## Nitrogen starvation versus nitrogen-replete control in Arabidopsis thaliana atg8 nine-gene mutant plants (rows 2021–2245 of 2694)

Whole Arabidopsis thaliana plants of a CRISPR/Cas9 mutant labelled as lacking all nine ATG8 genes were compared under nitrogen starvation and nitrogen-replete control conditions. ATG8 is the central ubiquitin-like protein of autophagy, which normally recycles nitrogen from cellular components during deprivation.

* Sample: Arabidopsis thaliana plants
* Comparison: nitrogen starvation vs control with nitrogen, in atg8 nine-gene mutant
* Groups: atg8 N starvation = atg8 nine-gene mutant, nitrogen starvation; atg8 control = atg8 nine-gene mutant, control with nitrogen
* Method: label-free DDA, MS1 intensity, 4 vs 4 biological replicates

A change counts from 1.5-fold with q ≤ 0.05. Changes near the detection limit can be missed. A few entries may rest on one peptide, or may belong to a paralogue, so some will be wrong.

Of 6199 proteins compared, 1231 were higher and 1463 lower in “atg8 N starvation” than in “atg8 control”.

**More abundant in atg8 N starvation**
Gene name	Accession	Name	Factor
At2g35810	AT2G35810	Ureidoglycolate hydrolase	1.7-fold
P2	Q39173	NADP-dependent alkenal double bond reductase P2	1.7-fold
NIT3	P46010	Nitrilase 3	1.7-fold
At5g61820	AT5G61820	Stress up-regulated Nod 19 protein	1.7-fold
At4g23680	AT4G23680	Bet v I/Major latex protein domain-containing protein	1.7-fold
GDPDL4	Q9FJ62	Glycerophosphodiester phosphodiesterase GDPDL4	1.7-fold
At1g50380	AT1G50380	Prolyl endopeptidase	1.6-fold
RHM1	Q9SYM5	Trifunctional UDP-glucose 4,6-dehydratase/UDP-4-keto-6-deoxy-D-glucose 3,5-epimerase/UDP-4-keto-L-rhamnose-reductase RHM1	1.6-fold
BAM1	Q9LIR6	Beta-amylase 1, chloroplastic	1.6-fold
CBSX2	Q9C5D0	CBS domain-containing protein CBSX2, chloroplastic	1.6-fold
At3g15290	AT3G15290	(thale cress) hypothetical protein	1.6-fold
CAD1	Q9CAI3	Probable cinnamyl alcohol dehydrogenase 1	1.6-fold
MVD1	O23722	Diphosphomevalonate decarboxylase MVD1, peroxisomal	1.6-fold
MAX2	Q9SIM9	F-box protein MAX2	1.6-fold
At5g16450	Q9FFE0	Putative 4-hydroxy-4-methyl-2-oxoglutarate aldolase 2	1.6-fold
CHI-B	P19171	Basic endochitinase B	1.6-fold
At5g10050	AT5G10050	3-oxoacyl-[acyl-carrier-protein] reductase	1.6-fold
At2g25950	AT2G25950	PITH domain protein (DUF1000)	1.6-fold
GDPDL3	Q9SZ11	Glycerophosphodiester phosphodiesterase GDPDL3	1.6-fold
AT5G40510.2	AT5G40510.2		1.6-fold
ASNAP2	Q9SPE6	Alpha-soluble NSF attachment protein 2	1.6-fold
AT5G08580.2	AT5G08580.2		1.6-fold
AT1G09850.1	AT1G09850.1	xylem bark cysteine peptidase 3	1.6-fold
ATG3	Q0WWQ1	Autophagy-related protein 3	1.6-fold
COX1	P60620	Cytochrome c oxidase subunit 1	1.6-fold
At1g08050	AT1G08050	T6D22.13	1.6-fold
D2HGDH	O23240	D-2-hydroxyglutarate dehydrogenase, mitochondrial	1.6-fold
SAHH1	O23255	Adenosylhomocysteinase 1	1.6-fold
ARGAH1	P46637	Arginase 1, mitochondrial	1.6-fold
CUTA	P93009	Protein CutA, chloroplastic	1.6-fold
At4g27120	Q94C53	DDRGK domain-containing protein 1	1.6-fold
XI-K	F4K5J1	Myosin-17	1.6-fold
ndhJ	P56754	NAD(P)H-quinone oxidoreductase subunit J, chloroplastic	1.6-fold
AT4G29520.1	AT4G29520.1	Sensitive to Salt1	1.6-fold
AXS2	Q9SGE0	UDP-D-apiose/UDP-D-xylose synthase 2	1.6-fold
AT1G20225.1	AT1G20225.1		1.6-fold
LPPG	Q6NLA5	Lipid phosphate phosphatase gamma	1.6-fold
ABC1	Q9SBB2	Protein ABC transporter 1, mitochondrial	1.6-fold
SWEETIE	F4HRS2	Protein SWEETIE	1.6-fold
At5g14680	AT5G14680	Adenine nucleotide alpha hydrolases-like superfamily protein	1.6-fold
KAI2	Q9SZU7	Probable esterase KAI2	1.6-fold
KINB2	Q9SCY5	SNF1-related protein kinase regulatory subunit beta-2	1.6-fold
CYP71B23	Q9LTM0	Cytochrome P450 71B23	1.6-fold
DLD	Q94AX4	D-lactate dehydrogenase [cytochrome], mitochondrial	1.6-fold
PRA1B4	O80915	PRA1 family protein B4	1.6-fold
FATA2	Q9SV64	Oleoyl-acyl carrier protein thioesterase 2, chloroplastic	1.6-fold
PDIL1-5	A3KPF5	Protein disulfide isomerase-like 1-5	1.6-fold
At1g60420	O80763	Probable nucleoredoxin 1	1.6-fold
PAE5	Q9SR22	Pectin acetylesterase 5	1.6-fold
KDSB	Q9C920	3-deoxy-manno-octulosonate cytidylyltransferase, mitochondrial	1.6-fold
UBC1	P25865	Ubiquitin-conjugating enzyme E2 1	1.6-fold
ALKBH10B	Q9ZT92	RNA demethylase ALKBH10B	1.6-fold
PPC1	Q9MAH0	Phosphoenolpyruvate carboxylase 1	1.6-fold
ALDH10A8	Q9S795	Aminoaldehyde dehydrogenase ALDH10A8, chloroplastic	1.6-fold
At1g68300	AT1G68300	(thale cress) hypothetical protein	1.6-fold
PP2AB2	Q39247	Serine/threonine protein phosphatase 2A 55 kDa regulatory subunit B beta isoform	1.6-fold
At3g03350	AT3G03350	NAD(P)-binding Rossmann-fold superfamily protein	1.6-fold
At3g46220	Q9LX73	E3 UFM1-protein ligase 1 homolog	1.6-fold
At1g28000	AT1G28000	Pentatricopeptide repeat (PPR) superfamily protein	1.6-fold
CYTB5-C	Q9ZNV4	Cytochrome B5 isoform C	1.6-fold
AT5G45790.2	AT5G45790.2		1.6-fold
RABF1	Q9CB01	Ras-related protein RABF1	1.6-fold
UGD2	Q9LIA8	UDP-glucose 6-dehydrogenase 2	1.6-fold
PME18	Q1JPL7	Pectinesterase/pectinesterase inhibitor 18	1.6-fold
ARD4	Q8H185	Acireductone dioxygenase 4	1.6-fold
RANBP1C	P92985	Ran-binding protein 1 homolog c	1.6-fold
RABG3A	Q948K8	Ras-related protein RABG3a	1.6-fold
NAGLU	Q9FNA3	Alpha-N-acetylglucosaminidase	1.6-fold
UGT74F2	O22822	UDP-glycosyltransferase 74F2	1.6-fold
At3g57790	AT3G57790	Polygalacturonase Clade F 8	1.6-fold
IBR5	Q84JU4	Protein-tyrosine-phosphatase IBR5	1.6-fold
At4g18930	O04147	Cyclic phosphodiesterase	1.6-fold
At3g03610	AT3G03610	(thale cress) hypothetical protein	1.6-fold
At1g26300	AT1G26300	BSD domain-containing protein	1.6-fold
At3g23190	AT3G23190	(thale cress) hypothetical protein	1.6-fold
PP2A4	P48578	Serine/threonine-protein phosphatase PP2A-4 catalytic subunit	1.6-fold
PPX1	P48529	Serine/threonine-protein phosphatase PP-X isozyme 1	1.6-fold
AT4G17720.1	AT4G17720.1	INVOLVED IN rRNA PROCESSING 3, BPA1-Like 1	1.6-fold
At3g16850	AT3G16850	Polygalacturonase Clade F 5	1.6-fold
TAF15B	Q94KD0	Transcription initiation factor TFIID subunit 15b	1.6-fold
AT1G10630.2	AT1G10630.2	ADP-ribosylation factor A1F	1.6-fold
At3g26760	AT3G26760	Alcohol dehydrogenase-like protein	1.6-fold
ARD2	Q8GXE2	Acireductone dioxygenase 2	1.6-fold
NLP2	Q94JV5	Deaminated glutathione amidase, chloroplastic/cytosolic	1.6-fold
At5g16210	AT5G16210	AT5g16210/T21H19_130	1.6-fold
At1g44820	AT1G44820	At1g44820	1.6-fold
At5g61510	AT5G61510	Probable quinone oxidoreductase	1.6-fold
LSM3A	Q9LMN4	Sm-like protein LSM3A	1.6-fold
At5g06110	AT5G06110	ZUOTIN-RELATED FACTOR 1b, gonidialess A/Zuotin related factor A2, gonidialess A/Zuotin related factor A1	1.6-fold
PFK6	Q9M076	ATP-dependent 6-phosphofructokinase 6	1.6-fold
ICP55	F4HZG9	Intermediate cleaving peptidase 55, mitochondrial	1.6-fold
FPGS1	F4K2A1	Folylpolyglutamate synthase	1.6-fold
RH29	O49289	Putative DEAD-box ATP-dependent RNA helicase 29	1.6-fold
VAMP722	P47192	Vesicle-associated membrane protein 722	1.6-fold
AT5G53820.1	AT5G53820.1		1.6-fold
UBC30	Q9FKT3	Ubiquitin-conjugating enzyme E2 30	1.6-fold
FLS5	Q9FFQ4	Probable flavonol synthase 5	1.6-fold
At1g61710	AT1G61710	Cysteine/Histidine-rich C1 domain family protein	1.6-fold
BI-1	Q9LD45	Bax inhibitor 1	1.6-fold
FER	Q9SCZ4	Receptor-like protein kinase FERONIA	1.6-fold
AT5G59840.1	AT5G59840.1		1.6-fold
XI-2	Q9LKB9	Myosin-6	1.6-fold
HDA6	Q9FML2	Histone deacetylase 6	1.6-fold
At3g59490	AT3G59490	Uncharacterized protein	1.6-fold
FAH	Q8RW90	Fumarylacetoacetase	1.6-fold
SPPL3	Q4V3B8	Signal peptide peptidase-like 3	1.6-fold
At4g20840	Q9SVG3	Berberine bridge enzyme-like 21	1.6-fold
ACR12	Q9LZ23	ACT domain-containing protein ACR12	1.6-fold
At1g29040	AT1G29040	50S ribosomal protein L34	1.6-fold
At4g39820	AT4G39820	Uncharacterized protein At4g39820	1.6-fold
IGPS	P49572	Indole-3-glycerol phosphate synthase, chloroplastic	1.6-fold
P4H2	F4JAU3	Prolyl 4-hydroxylase 2	1.6-fold

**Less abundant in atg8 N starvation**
Gene	Accession	Protein	Factor
KEU	Q9C5X3	SNARE-interacting protein KEULE	2-fold
AT5G56020.1	AT5G56020.1		2-fold
RZ1C	Q8RWN5	Glycine-rich RNA-binding protein RZ1C	2-fold
FTRA2	Q8LBP6	Ferredoxin-thioredoxin reductase subunit A2, chloroplastic	2-fold
CARA	Q9LVW7	Carbamoyl phosphate synthase small chain, chloroplastic	2-fold
At1g79540	Q9SAJ5	Pentatricopeptide repeat-containing protein At1g79540	2-fold
At4g22285	AT4G22285	Ubiquitin C-terminal hydrolases superfamily protein	2-fold
MET1	Q94BS2	Protein MET1, chloroplastic	2-fold
PDIL2-3	O48773	Protein disulfide-isomerase 2-3	2-fold
LSG1-1	Q9SHS8	GTPase LSG1-1	2-fold
LHCB5	Q9XF89	Chlorophyll a-b binding protein CP26, chloroplastic	2-fold
TKL-1	Q8RWV0	Transketolase-1, chloroplastic	2-fold
HDT4	Q9M4T3	Histone deacetylase HDT4	2-fold
AT1G15420.1	AT1G15420.1	LANT-SPECIFIC COMPONENT OF THE PRE- rRNA PROCESSING COMPLEX1	2-fold
TIM13	Q9XH48	Mitochondrial import inner membrane translocase subunit TIM13	2-fold
ERD15	Q39096	Protein EARLY RESPONSIVE TO DEHYDRATION 15	2-fold
AT3G11070.1	AT3G11070.1		2-fold
RH14	Q8H136	DEAD-box ATP-dependent RNA helicase 14	2-fold
HRD3A	Q9LM25	ERAD-associated E3 ubiquitin-protein ligase component HRD3A	2-fold
AP17	Q84WL9	AP-2 complex subunit sigma	2-fold
PER71	Q43387	Peroxidase 71	2-fold
GDH2	Q38946	Glutamate dehydrogenase 2	2-fold
AT5G42070.1	AT5G42070.1		2-fold
WHY3	Q66GR6	Single-stranded DNA-binding protein WHY3, chloroplastic	2-fold
ATHX	Q8LD49	Thioredoxin X, chloroplastic	2-fold
KAT5	Q570C8	3-ketoacyl-CoA thiolase 5, peroxisomal	2-fold
VCL1	Q93VQ0	Protein VACUOLELESS1	2-fold
At5g16150	Q56ZZ7	Plastidic glucose transporter 4	2-fold
U2AF35A	Q9S709	Splicing factor U2af small subunit A	2-fold
CDC73	Q9LJ87	Protein CDC73 homolog	2-fold
PED1	Q56WD9	3-ketoacyl-CoA thiolase 2, peroxisomal	2-fold
LFNR2	Q8W493	Ferredoxin--NADP reductase, leaf isozyme 2, chloroplastic	2-fold
PUB19	O80742	U-box domain-containing protein 19	2-fold
AKHSDH1	Q9SA18	Bifunctional aspartokinase/homoserine dehydrogenase 1, chloroplastic	2-fold
ILA	F4I893	Protein ILITYHIA	2-fold
CSLB4	O80891	Cellulose synthase-like protein B4	2-fold
CHX17	Q9SUQ7	Cation/H(+) antiporter 17	2-fold
APP2	Q8RY11	Aminopeptidase P2	2-fold
petC	Q9ZR03	Cytochrome b6-f complex iron-sulfur subunit, chloroplastic	2-fold
At2g44920	O22160	Thylakoid lumenal 15 kDa protein 1, chloroplastic	2-fold
OMR1	Q9ZSS6	Threonine dehydratase biosynthetic, chloroplastic	2-fold
AT5G08540.1	AT5G08540.1		2-fold
CXE4	Q9FX93	Probable carboxylesterase 4, mitochondrial	2-fold
NRPB8B	Q9M1A8	DNA-directed RNA polymerases II, IV and V subunit 8B	2-fold
CARB	Q42601	Carbamoyl phosphate synthase arginine-specific large chain, chloroplastic	2-fold
PRP40A	B6EUA9	Pre-mRNA-processing protein 40A	2-fold
At2g21530	AT2G21530	At2g21530	2-fold
PGMP	Q9SCY0	Phosphoglucomutase, chloroplastic	1.9-fold
SWA2	F4IDC2	Protein SLOW WALKER 2	1.9-fold
RPP3A	Q9SVZ6	Large ribosomal subunit protein P3z	1.9-fold
HMGB4	Q42344	High mobility group B protein 4	1.9-fold
At1g68650	Q9SX28	GDT1-like protein 5	1.9-fold
TIM17-2	Q9SP35	Mitochondrial import inner membrane translocase subunit TIM17-2	1.9-fold
CSP2	Q41188	Cold shock protein 2	1.9-fold
RPI3	Q9S726	Probable ribose-5-phosphate isomerase 3, chloroplastic	1.9-fold
CKL2	Q9CAI5	Casein kinase 1-like protein 2	1.9-fold
At5g15980	Q8LPF1	Small ribosomal subunit protein mS81 (rPPR8)	1.9-fold
CPN20	O65282	20 kDa chaperonin, chloroplastic	1.9-fold
UBA2C	Q9LKA4	UBP1-associated protein 2C	1.9-fold
UBA2A	Q9LES2	UBP1-associated protein 2A	1.9-fold
MES17	Q9SG92	Methylesterase 17	1.9-fold
RPL18AC	Q9LUD4	Large ribosomal subunit protein eL20x	1.9-fold
MCM7	P43299	DNA replication licensing factor MCM7	1.9-fold
GRXS12	Q8LBS4	Monothiol glutaredoxin-S12, chloroplastic	1.9-fold
ABCG32	O81016	ABC transporter G family member 32	1.9-fold
PLGG1	Q9FVQ4	Plastidal glycolate/glycerate translocator 1, chloroplastic	1.9-fold
At3g24080	AT3G24080	KRR1 family protein	1.9-fold
At4g00560	AT4G00560	NAD(P)-binding Rossmann-fold superfamily protein	1.9-fold
RPS23A	Q9SF35	Small ribosomal subunit protein uS12z	1.9-fold
GLYK	Q944I4	D-glycerate 3-kinase, chloroplastic	1.9-fold
AT1G36390.2	AT1G36390.2	Chloroplast GrpE 2	1.9-fold
SDH	Q9FJ95	Sorbitol dehydrogenase	1.9-fold
JJJ1	Q9C911	DNAJ protein JJJ1 homolog	1.9-fold
FAX7	O64847	Protein FATTY ACID EXPORT 7	1.9-fold
FTSH2	O80860	ATP-dependent zinc metalloprotease FTSH 2, chloroplastic	1.9-fold
KIWI	O65154	RNA polymerase II transcriptional coactivator KIWI	1.9-fold
XTH32	Q9SJL9	Probable xyloglucan endotransglucosylase/hydrolase protein 32	1.9-fold
GPX1	P52032	Phospholipid hydroperoxide glutathione peroxidase 1, chloroplastic	1.9-fold
At2g25355	AT2G25355	Ribosomal RNA-processing protein 40	1.9-fold
At3g01130	AT3G01130	ATP synthase E chain	1.9-fold
PHOX4	F4JTI1	Protein PHOX4	1.9-fold
At4g23620	AT4G23620	Ribosomal protein L25/Gln-tRNA synthetase, anti-codon-binding domain-containing protein	1.9-fold
At1g54780	Q9ZVL6	UPF0603 protein At1g54780, chloroplastic	1.9-fold
U2AF65A	O23212	Splicing factor U2af large subunit A	1.9-fold
rps5	P93014	Small ribosomal subunit protein uS5c	1.9-fold
At2g04410	AT2G04410	RPM1-interacting protein 4 (RIN4) family protein	1.9-fold
ZDS1	Q38893	Zeta-carotene desaturase, chloroplastic/chromoplastic	1.9-fold
At1g48610	Q94AD1	Putative DNA-binding protein At1g48610	1.9-fold
PIRL3	Q8W4Q3	Plant intracellular Ras-group-related LRR protein 3	1.9-fold
At3g02760	F4IYF8	Histidine--tRNA ligase, cytoplasmic	1.9-fold
GPX2	O04922	Probable glutathione peroxidase 2	1.9-fold
ISPF	Q9CAK8	2-C-methyl-D-erythritol 2,4-cyclodiphosphate synthase, chloroplastic	1.9-fold
At5g49930	AT5G49930	embryo defective 1441	1.9-fold
RPL30B	Q8VZ19	Large ribosomal subunit protein eL30y	1.9-fold
At2g30695	AT2G30695	peptidylprolyl isomerase	1.9-fold
OVA5	Q9LJE2	Lysine--tRNA ligase, chloroplastic/mitochondrial	1.9-fold
HSP70-7	Q9LTX9	Heat shock 70 kDa protein 7, chloroplastic	1.9-fold
At5g63260	Q5RJC5	Zinc finger CCCH domain-containing protein 67	1.9-fold
At2g40290	Q9SIZ2	Eukaryotic translation initiation factor 2 subunit alpha homolog	1.9-fold
At5g64270	AT5G64270	Nuclear protein-like	1.9-fold
SIA1	Q8VZJ0	Sialyltransferase-like protein 1	1.9-fold
VTE3	Q9LY74	2-methyl-6-phytyl-1,4-hydroquinone methyltransferase, chloroplastic	1.9-fold
At1g14450	Q9M9R9	NADH dehydrogenase [ubiquinone] 1 beta subcomplex subunit 3-B	1.9-fold
At4g21660	AT4G21660	Spliceosome associated protein-like	1.9-fold
At5g01210	AT5G01210	AT5g01210/F7J8_190	1.9-fold
NFS2	Q93WX6	Cysteine desulfurase 1, chloroplastic	1.9-fold
At5g48480	Q9LV66	Uncharacterized protein At5g48480	1.9-fold
AT1G29310.1	AT1G29310.1		1.9-fold
At1g42440	AT1G42440	At1g42440/F7F22_7	1.8-fold
TIC40	Q9FMD5	Protein TIC 40, chloroplastic	1.8-fold
At1g56580	AT1G56580	SMALLER WITH VARIABLE BRANCHES	1.8-fold
SBT1.3	Q9FLI4	Subtilisin-like protease SBT1.3	1.8-fold
LHCB4.2	Q9XF88	Chlorophyll a-b binding protein CP29.2, chloroplastic	1.8-fold